Proteome of human HEK-293T cells transfected with an empty vector (1 to 248 of 1490)

HEK-293T is a human embryonic kidney-derived cell line that is easy to transfect and is widely used to study receptor signalling. These cells were transfected with an empty plasmid and left unstimulated by prostaglandin E2 (PGE2). They serve as the baseline for experiments on dimers of the bombesin receptor subtype-3 (BRS3) and the E-prostanoid 3 receptor (EP3), two G-protein-coupled receptors.

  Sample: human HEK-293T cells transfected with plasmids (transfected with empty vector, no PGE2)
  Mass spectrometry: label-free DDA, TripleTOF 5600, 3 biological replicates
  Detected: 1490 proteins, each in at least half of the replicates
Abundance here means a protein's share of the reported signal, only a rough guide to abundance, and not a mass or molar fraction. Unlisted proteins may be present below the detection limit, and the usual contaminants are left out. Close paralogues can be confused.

Actin, cytoplasmic 2 (ACTG1) [P63261]: 2.3%; Elongation factor 1-alpha 1 (EEF1A1/EEF1A1P5) [P68104]: 2.2%; Histone H4 (H4C1) [P62805]: 1.8%; Heat shock protein HSP 90-alpha (HSP90AA1) [P07900]: 1.7%; Tubulin alpha-1B chain (TUBA1B/TUBA4A) [P68363]: 1.6%; Elongation factor 2 (EEF2) [P13639]: 1.6%; Heat shock 70 kDa protein 1B (HSPA1B/HSPA1A) [P0DMV9]: 1.4%; Heat shock cognate 71 kDa protein (HSPA8) [P11142]: 1.4%; Alpha-enolase (ENO1) [P06733]: 1.4%.
Tubulin beta-4B chain (TUBB4B) [P68371]: 1.4%; Glyceraldehyde-3-phosphate dehydrogenase (GAPDH) [P04406]: 1.3%; Histone H2A type 1-J (H2AC14/H2AC12/H2AJ/…) [Q99878]: 1.3%; Histone H2B type 1-L (H2BC13/H2BC14/H2BC15/…) [Q99880]: 1.2%; Heat shock protein HSP 90-beta (HSP90AB1) [P08238]: 1%; Pyruvate kinase PKM (PKM) [P14618]: 0.91%; Vimentin (VIM) [P08670]: 0.87%; 60 kDa heat shock protein, mitochondrial (HSPD1) [P10809]: 0.83%; Peptidyl-prolyl cis-trans isomerase A (PPIA) [P62937]: 0.8%.
Histone H1.4 (H1-4) [P10412]: 0.75%; L-lactate dehydrogenase B chain (LDHB) [P07195]: 0.74%; Peroxiredoxin-1 (PRDX1) [Q06830]: 0.71%; Nucleophosmin (NPM1) [P06748]: 0.68%; Triosephosphate isomerase (TPI1) [P60174]: 0.65%; Heterogeneous nuclear ribonucleoproteins A2/B1 (HNRNPA2B1) [P22626]: 0.64%; Nucleolin (NCL) [P19338]: 0.61%; Nucleoside diphosphate kinase B (NME2) [P22392]: 0.57%; Poly [ADP-ribose] polymerase 1 (PARP1) [P09874]: 0.57%.
Heterogeneous nuclear ribonucleoprotein A1 (HNRNPA1/HNRNPA1L2) [P09651]: 0.56%; Eukaryotic initiation factor 4A-I (EIF4A1) [P60842]: 0.56%; Histone H3.3 (H3-3A) [P84243]: 0.55%; 14-3-3 protein epsilon (YWHAE) [P62258]: 0.53%; L-lactate dehydrogenase A chain (LDHA) [P00338]: 0.53%; Creatine kinase B-type (CKB) [P12277]: 0.51%; Heterogeneous nuclear ribonucleoprotein K (HNRNPK) [P61978]: 0.5%; Exportin-2 (CSE1L) [P55060]: 0.49%; Fructose-bisphosphate aldolase A (ALDOA) [P04075]: 0.47%.
Heterogeneous nuclear ribonucleoprotein U (HNRNPU) [Q00839]: 0.45%; Small ribosomal subunit protein uS3 (RPS3) [P23396]: 0.43%; Fatty acid synthase (FASN) [P49327]: 0.43%; Heterogeneous nuclear ribonucleoproteins C1/C2 (HNRNPC/HNRNPCL4/HNRNPCL1/…) [P07910]: 0.42%; Large ribosomal subunit protein uL4 (RPL4) [P36578]: 0.41%; Clathrin heavy chain 1 (CLTC) [Q00610]: 0.39%; T-complex protein 1 subunit beta (CCT2) [P78371]: 0.39%; Cofilin-1 (CFL1) [P23528]: 0.39%; ATP synthase F(1) complex subunit beta, mitochondrial (ATP5F1B) [P06576]: 0.38%.
Heterogeneous nuclear ribonucleoprotein M (HNRNPM) [P52272]: 0.38%; Phosphoglycerate kinase 1 (PGK1) [P00558]: 0.38%; Probable ATP-dependent RNA helicase DDX5 (DDX5) [P17844]: 0.37%; Malate dehydrogenase, mitochondrial (MDH2) [P40926]: 0.35%; T-complex protein 1 subunit theta (CCT8) [P50990]: 0.35%; Elongation factor 1-gamma (EEF1G) [P26641]: 0.35%; T-complex protein 1 subunit alpha (TCP1) [P17987]: 0.34%; Small ribosomal subunit protein eS8 (RPS8) [P62241]: 0.34%; ATP synthase F(1) complex subunit alpha, mitochondrial (ATP5F1A) [P25705]: 0.34%.
Small ribosomal subunit protein eS1 (RPS3A) [P61247]: 0.34%; GTP-binding nuclear protein Ran (RAN) [P62826]: 0.33%; T-complex protein 1 subunit gamma (CCT3) [P49368]: 0.33%; Small ribosomal subunit protein RACK1 (RACK1) [P63244]: 0.33%; T-complex protein 1 subunit epsilon (CCT5) [P48643]: 0.32%; Plastin-3 (PLS3) [P13797]: 0.32%; T-complex protein 1 subunit zeta (CCT6A) [P40227]: 0.32%; X-ray repair cross-complementing protein 6 (XRCC6) [P12956]: 0.3%; Small ribosomal subunit protein uS2 (RPSA) [P08865]: 0.3%.
T-complex protein 1 subunit delta (CCT4) [P50991]: 0.3%; Small ribosomal subunit protein eS4, X isoform (RPS4X) [P62701]: 0.3%; Small ribosomal subunit protein eS7 (RPS7) [P62081]: 0.29%; Profilin-1 (PFN1) [P07737]: 0.29%; Eukaryotic translation initiation factor 5A-1 (EIF5A/EIF5AL1) [P63241]: 0.29%; 10 kDa heat shock protein, mitochondrial (HSPE1) [P61604]: 0.28%; Ubiquitin-like modifier-activating enzyme 1 (UBA1) [P22314]: 0.28%; Endoplasmin (HSP90B1) [P14625]: 0.28%; Polyadenylate-binding protein 1 (PABPC1) [P11940]: 0.28%.
ADP/ATP translocase 3 (SLC25A6) [P12236]: 0.28%; Small ribosomal subunit protein uS5 (RPS2) [P15880]: 0.27%; T-complex protein 1 subunit eta (CCT7) [Q99832]: 0.27%; ATP-dependent RNA helicase A (DHX9) [Q08211]: 0.27%; Transitional endoplasmic reticulum ATPase (VCP) [P55072]: 0.27%; Heterogeneous nuclear ribonucleoprotein D0 (HNRNPD) [Q14103]: 0.27%; Tubulin beta chain (TUBB) [P07437]: 0.27%; Heterogeneous nuclear ribonucleoprotein H (HNRNPH1) [P31943]: 0.26%; Endoplasmic reticulum chaperone BiP (HSPA5) [P11021]: 0.26%.
Splicing factor, proline- and glutamine-rich (SFPQ) [P23246]: 0.26%; Small ribosomal subunit protein uS9 (RPS16) [P62249]: 0.25%; Large ribosomal subunit protein eL8 (RPL7A) [P62424]: 0.25%; Small ribosomal subunit protein eS12 (RPS12) [P25398]: 0.25%; ATP-citrate synthase (ACLY) [P53396]: 0.25%; Macrophage migration inhibitory factor (MIF) [P14174]: 0.25%; Large ribosomal subunit protein P2 (RPLP2) [P05387]: 0.25%; Spliceosome RNA helicase DDX39B (DDX39B) [Q13838]: 0.24%; Small ribosomal subunit protein uS17 (RPS11) [P62280]: 0.24%.
X-ray repair cross-complementing protein 5 (XRCC5) [P13010]: 0.24%; Carbonic anhydrase 2 (CA2) [P00918]: 0.24%; Small ribosomal subunit protein uS4 (RPS9) [P46781]: 0.23%; Histone H2B type 2-E (H2BC21/H2BC3/H2BC17/…) [Q16778]: 0.23%; Stress-induced-phosphoprotein 1 (STIP1) [P31948]: 0.23%; Myosin-9 (MYH9) [P35579]: 0.23%; Large ribosomal subunit protein uL30 (RPL7) [P18124]: 0.23%; Large ribosomal subunit protein uL10 (RPLP0/RPLP0P6) [P05388]: 0.23%; Small ribosomal subunit protein uS15 (RPS13) [P62277]: 0.23%.
Large ribosomal subunit protein eL6 (RPL6) [Q02878]: 0.22%; Actin, alpha cardiac muscle 1 (ACTC1/ACTG2/ACTA1/…) [P68032]: 0.22%; Stress-70 protein, mitochondrial (HSPA9) [P38646]: 0.21%; High mobility group protein B1 (HMGB1) [P09429]: 0.2%; Thioredoxin (TXN) [P10599]: 0.2%; Lactoylglutathione lyase (GLO1) [Q04760]: 0.2%; Ubiquitin-ribosomal protein eS31 fusion protein (RPS27A/UBA52/UBB/…) [P62979]: 0.2%; 14-3-3 protein zeta/delta (YWHAZ) [P63104]: 0.2%; Non-POU domain-containing octamer-binding protein (NONO) [Q15233]: 0.2%.
Transketolase (TKT) [P29401]: 0.2%; Heat shock 70 kDa protein 4 (HSPA4) [P34932]: 0.2%; Peroxiredoxin-6 (PRDX6) [P30041]: 0.2%; Interleukin enhancer-binding factor 3 (ILF3) [Q12906]: 0.2%; Adenosylhomocysteinase (AHCY) [P23526]: 0.19%; Large ribosomal subunit protein uL3 (RPL3) [P39023]: 0.19%; Large ribosomal subunit protein uL18 (RPL5) [P46777]: 0.19%; D-3-phosphoglycerate dehydrogenase (PHGDH) [O43175]: 0.19%; Phosphoglycerate mutase 1 (PGAM1) [P18669]: 0.19%.
Protein disulfide-isomerase (P4HB) [P07237]: 0.19%; Importin subunit beta-1 (KPNB1) [Q14974]: 0.19%; Heterogeneous nuclear ribonucleoprotein A3 (HNRNPA3) [P51991]: 0.18%; Bifunctional phosphoribosylaminoimidazole carboxylase/phosphoribosylaminoimidazole succinocarboxamide synthetase (PAICS) [P22234]: 0.18%; C-1-tetrahydrofolate synthase, cytoplasmic (MTHFD1) [P11586]: 0.18%; Heterogeneous nuclear ribonucleoprotein Q (SYNCRIP) [O60506]: 0.18%; Large ribosomal subunit protein eL13 (RPL13) [P26373]: 0.18%; Matrin-3 (MATR3) [P43243]: 0.18%; Small ribosomal subunit protein uS13 (RPS18) [P62269]: 0.18%.
Small ribosomal subunit protein eS19 (RPS19) [P39019]: 0.17%; Glucose-6-phosphate isomerase (GPI) [P06744]: 0.17%; Proliferation-associated protein 2G4 (PA2G4) [Q9UQ80]: 0.17%; Protein disulfide-isomerase A3 (PDIA3) [P30101]: 0.17%; Rab GDP dissociation inhibitor beta (GDI2) [P50395]: 0.17%; 116 kDa U5 small nuclear ribonucleoprotein component (EFTUD2) [Q15029]: 0.17%; Peptidyl-prolyl cis-trans isomerase FKBP4 (FKBP4) [Q02790]: 0.16%; Large ribosomal subunit protein eL27 (RPL27) [P61353]: 0.16%; Polypyrimidine tract-binding protein 1 (PTBP1) [P26599]: 0.16%.
Transgelin-2 (TAGLN2) [P37802]: 0.16%; Protein SET (SET/SETSIP) [Q01105]: 0.16%; Superoxide dismutase [Cu-Zn] (SOD1) [P00441]: 0.16%; Small ribosomal subunit protein eS6 (RPS6) [P62753]: 0.16%; Neutral alpha-glucosidase AB (GANAB) [Q14697]: 0.16%; Prostaglandin E synthase 3 (PTGES3) [Q15185]: 0.16%; Inorganic pyrophosphatase (PPA1) [Q15181]: 0.16%; Large ribosomal subunit protein uL15 (RPL27A) [P46776]: 0.16%; Peroxiredoxin-2 (PRDX2) [P32119]: 0.16%.
Large ribosomal subunit protein uL11 (RPL12) [P30050]: 0.16%; Small ribosomal subunit protein eS25 (RPS25) [P62851]: 0.15%; Elongation factor Tu, mitochondrial (TUFM) [P49411]: 0.15%; Large ribosomal subunit protein eL18 (RPL18) [Q07020]: 0.15%; Parkinson disease protein 7 (PARK7) [Q99497]: 0.15%; Peptidyl-prolyl cis-trans isomerase B (PPIB) [P23284]: 0.15%; Alpha-actinin-4 (ACTN4) [O43707]: 0.15%; Large ribosomal subunit protein eL24 (RPL24) [P83731]: 0.15%; Hsc70-interacting protein (ST13/ST13P5/ST13P4) [P50502]: 0.15%.
Inosine-5'-monophosphate dehydrogenase 2 (IMPDH2) [P12268]: 0.15%; RNA-binding motif protein, X chromosome (RBMX/RBMXL1) [P38159]: 0.14%; Far upstream element-binding protein 2 (KHSRP) [Q92945]: 0.14%; Ubiquitin carboxyl-terminal hydrolase isozyme L1 (UCHL1) [P09936]: 0.14%; Tubulin beta-2B chain (TUBB2B) [Q9BVA1]: 0.14%; Large ribosomal subunit protein eL30 (RPL30) [P62888]: 0.14%; Bifunctional glutamate/proline--tRNA ligase (EPRS1) [P07814]: 0.14%; Small ribosomal subunit protein uS8 (RPS15A) [P62244]: 0.14%; Nucleolar RNA helicase 2 (DDX21) [Q9NR30]: 0.14%.
Glutathione synthetase (GSS) [P48637]: 0.14%; ATP-dependent RNA helicase DDX3X (DDX3X/DDX3Y) [O00571]: 0.14%; SERPINE1 mRNA-binding protein 1 (SERBP1) [Q8NC51]: 0.14%; Nucleoside diphosphate kinase A (NME1) [P15531]: 0.14%; Non-selective voltage-gated ion channel VDAC1 (VDAC1) [P21796]: 0.13%; Large ribosomal subunit protein uL6 (RPL9) [P32969]: 0.13%; Elongation factor 1-beta (EEF1B2) [P24534]: 0.13%; Large ribosomal subunit protein uL1 (RPL10A) [P62906]: 0.13%; Annexin A5 (ANXA5) [P08758]: 0.13%.
Histone-binding protein RBBP4 (RBBP4) [Q09028]: 0.13%; Heterogeneous nuclear ribonucleoprotein L (HNRNPL) [P14866]: 0.13%; Prohibitin 1 (PHB1) [P35232]: 0.13%; Glutathione S-transferase P (GSTP1) [P09211]: 0.13%; Prohibitin-2 (PHB2) [Q99623]: 0.13%; Heat shock protein 105 kDa (HSPH1) [Q92598]: 0.13%; Transcription intermediary factor 1-beta (TRIM28) [Q13263]: 0.13%; Probable ATP-dependent RNA helicase DDX17 (DDX17) [Q92841]: 0.13%; Insulin-like growth factor 2 mRNA-binding protein 1 (IGF2BP1) [Q9NZI8]: 0.12%.
Nuclear autoantigenic sperm protein (NASP) [P49321]: 0.12%; Large ribosomal subunit protein uL23 (RPL23A) [P62750]: 0.12%; Large ribosomal subunit protein eL14 (RPL14) [P50914]: 0.12%; DNA-dependent protein kinase catalytic subunit (PRKDC) [P78527]: 0.12%; Large ribosomal subunit protein uL14 (RPL23) [P62829]: 0.12%; Large ribosomal subunit protein uL22 (RPL17) [P18621]: 0.12%; Poly(rC)-binding protein 1 (PCBP1) [Q15365]: 0.12%; Calmodulin-3 (CALM3/CALM2/CALM1) [P0DP25]: 0.12%; Eukaryotic initiation factor 4A-III (EIF4A3) [P38919]: 0.12%.
Elongation factor 1-delta (EEF1D) [P29692]: 0.12%; Tyrosine--tRNA ligase, cytoplasmic (YARS1) [P54577]: 0.12%; Ribosomal protein uL24-like (RPL26L1) [Q9UNX3]: 0.12%; Leucine-rich PPR motif-containing protein, mitochondrial (LRPPRC) [P42704]: 0.12%; Calreticulin (CALR) [P27797]: 0.12%; Phosphatidylethanolamine-binding protein 1 (PEBP1) [P30086]: 0.12%; Acidic leucine-rich nuclear phosphoprotein 32 family member A (ANP32A) [P39687]: 0.12%; Bifunctional purine biosynthesis protein ATIC (ATIC) [P31939]: 0.11%; Trifunctional purine biosynthetic protein adenosine-3 (GART) [P22102]: 0.11%.
Protein disulfide-isomerase A4 (PDIA4) [P13667]: 0.11%; Puromycin-sensitive aminopeptidase (NPEPPS) [P55786]: 0.11%; Small ribosomal subunit protein eS17 (RPS17) [P08708]: 0.11%; Lamin-B1 (LMNB1) [P20700]: 0.11%; Importin subunit alpha-1 (KPNA2) [P52292]: 0.11%; Large ribosomal subunit protein uL2 (RPL8) [P62917]: 0.11%; Nascent polypeptide-associated complex subunit alpha, muscle-specific form (NACA) [E9PAV3]: 0.11%; Lupus La protein (SSB) [P05455]: 0.11%; Calcyclin-binding protein (CACYBP) [Q9HB71]: 0.11%.
Threonine--tRNA ligase 1, cytoplasmic (TARS1) [P26639]: 0.11%; Serine/threonine-protein phosphatase 2A 65 kDa regulatory subunit A alpha isoform (PPP2R1A) [P30153]: 0.11%; Cytoplasmic dynein 1 heavy chain 1 (DYNC1H1) [Q14204]: 0.11%; Large ribosomal subunit protein uL16 (RPL10) [P27635]: 0.11%; Serine/arginine-rich splicing factor 1 (SRSF1) [Q07955]: 0.11%; Small ribosomal subunit protein uS7 (RPS5) [P46782]: 0.11%; RuvB-like 2 (RUVBL2) [Q9Y230]: 0.11%; Small ribosomal subunit protein uS11 (RPS14) [P62263]: 0.1%; Moesin (MSN) [P26038]: 0.1%.
Aldo-keto reductase family 1 member B1 (AKR1B1) [P15121]: 0.1%; Large ribosomal subunit protein eL15 (RPL15) [P61313]: 0.1%; Splicing factor 3B subunit 3 (SF3B3) [Q15393]: 0.1%; Small ribosomal subunit protein uS10 (RPS20) [P60866]: 0.1%; RNA-binding protein FUS (FUS) [P35637]: 0.1%; Large ribosomal subunit protein uL5 (RPL11) [P62913]: 0.1%; Small ribosomal subunit protein eS10 (RPS10) [P46783]: 0.099%; Ras GTPase-activating protein-binding protein 1 (G3BP1) [Q13283]: 0.099%; Serine/arginine-rich splicing factor 3 (SRSF3) [P84103]: 0.099%.
Complement component 1 Q subcomponent-binding protein, mitochondrial (C1QBP) [Q07021]: 0.099%; Aspartate aminotransferase, mitochondrial (GOT2) [P00505]: 0.097%; Calnexin (CANX) [P27824]: 0.097%; Importin-5 (IPO5) [O00410]: 0.097%; Glutaredoxin-3 (GLRX3) [O76003]: 0.096%; Proliferating cell nuclear antigen (PCNA) [P12004]: 0.096%; Eukaryotic translation initiation factor 3 subunit A (EIF3A) [Q14152]: 0.095%; Malate dehydrogenase, cytoplasmic (MDH1) [P40925]: 0.095%; Non-selective voltage-gated ion channel VDAC2 (VDAC2) [P45880]: 0.095%.
Large ribosomal subunit protein eL22 (RPL22) [P35268]: 0.094%; Myosin light polypeptide 6 (MYL6) [P60660]: 0.094%; Large ribosomal subunit protein eL20 (RPL18A) [Q02543]: 0.094%; Aspartate--tRNA ligase, cytoplasmic (DARS1) [P14868]: 0.094%; Hypoxanthine-guanine phosphoribosyltransferase (HPRT1) [P00492]: 0.093%; Staphylococcal nuclease domain-containing protein 1 (SND1) [Q7KZF4]: 0.093%; Phosphoserine aminotransferase (PSAT1) [Q9Y617]: 0.093%; ADP/ATP translocase 2 (SLC25A5) [P05141]: 0.093%; Transaldolase (TALDO1) [P37837]: 0.093%.
Ran-specific GTPase-activating protein (RANBP1) [P43487]: 0.092%; Protein disulfide-isomerase A6 (PDIA6) [Q15084]: 0.09%; Interleukin enhancer-binding factor 2 (ILF2) [Q12905]: 0.09%; Large ribosomal subunit protein eL28 (RPL28) [P46779]: 0.09%; Heterogeneous nuclear ribonucleoprotein A0 (HNRNPA0) [Q13151]: 0.089%.

The most abundant proteins are those expected of a whole-cell lysate from a fast-growing line: cytoplasmic actin and tubulins, translation elongation factors, HSP90 and HSP70 chaperones, core histones and glycolytic enzymes such as enolase, GAPDH and pyruvate kinase. Vimentin and creatine kinase B also rank high, both of which HEK-293T cells normally express.